# Atp13a2, Cation-transporting ATPase in Rattus norvegicus [F1MAA4]

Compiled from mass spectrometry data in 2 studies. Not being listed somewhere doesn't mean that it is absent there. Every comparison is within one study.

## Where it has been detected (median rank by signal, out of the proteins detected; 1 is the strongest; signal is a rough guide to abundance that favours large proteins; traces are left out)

- NR8383 cells; #2100 of 6000 (1 study)

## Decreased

- 3 days of differentiation vs undifferentiated myoblasts — membrane-enriched fraction of rat L6 myoblast cell line differentiated into myotubes — 1.4-fold (n=3)
- 7-day myotubes vs undifferentiated myoblasts — membrane-enriched fraction of rat L6 myoblast cell line differentiated into myotubes — 2.2-fold (n=3)